== Pseudomonas aeruginosa Putative transcriptional regulator (PA14_47610) ==

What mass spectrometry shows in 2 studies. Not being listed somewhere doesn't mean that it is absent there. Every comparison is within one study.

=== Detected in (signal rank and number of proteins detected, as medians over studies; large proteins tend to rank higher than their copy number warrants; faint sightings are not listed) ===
  cultured cells; #1700 of 4400 (1 study)

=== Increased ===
  10 µM calprotectin vs untreated [Pseudomonas aeruginosa PA14 cells grown in metal-replete chemically defined medium]: 1.9x (n=5)

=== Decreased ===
  nutrient-replete growth vs 48 h nitrogen starvation [Pseudomonas aeruginosa UCBPP-PA14 cells in MOPS minimal medium]: 2.8x (n=4)